# MAPK3 Mitogen-activated protein kinase in Canis lupus [A0A5F4C5E5]

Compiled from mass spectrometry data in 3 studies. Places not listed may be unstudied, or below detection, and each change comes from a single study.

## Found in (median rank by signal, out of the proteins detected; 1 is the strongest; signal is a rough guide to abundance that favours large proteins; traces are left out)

• endothelial colony-forming cells; no. 910 of 7200 (1 study)
• mammary tumor; no. 820 of 2000 (1 study)

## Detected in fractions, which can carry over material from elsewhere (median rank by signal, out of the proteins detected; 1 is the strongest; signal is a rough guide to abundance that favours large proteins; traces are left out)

• proximal colon, mucus; no. 620 of 3200 (1 study)
• distal colon, mucus; no. 660 of 3600 (1 study)
• ileum, mucus; no. 640 of 3100 (1 study)
• jejunum, mucus; no. 810 of 3500 (1 study)
• duodenum, mucus; no. 810 of 3300 (1 study)
• cecum, mucus; no. 770 of 2700 (1 study)